# Arabidopsis thaliana RPI2 (Probable ribose-5-phosphate isomerase 2)

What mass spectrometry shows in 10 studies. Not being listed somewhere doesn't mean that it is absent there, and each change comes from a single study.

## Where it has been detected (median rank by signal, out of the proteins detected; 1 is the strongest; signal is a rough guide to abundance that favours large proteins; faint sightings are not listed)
  leaf; #2000 of 3200 (3 studies, 1200 to 2900)
  whole plant; #4000 of 10000 (1 study)
  seedling; #3600 of 6000 (4 studies, 2600 to 4400)

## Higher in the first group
  combined high light and chilling stress (72 h) vs control conditions, in Col-0 — rosette leaves of Arabidopsis thaliana Col-0 plants — 1.7x (n=3)

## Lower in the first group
  nitrogen starvation vs control with nitrogen — Arabidopsis thaliana Col-0 plants — 3.7x (n=4)
  nitrogen starvation vs control with nitrogen, in atg5 knockout — Arabidopsis thaliana plants — quantified only in atg5 control (n=4)
  nitrogen starvation vs control with nitrogen, in atg8 nine-gene mutant — Arabidopsis thaliana plants — 4.7x (n=4)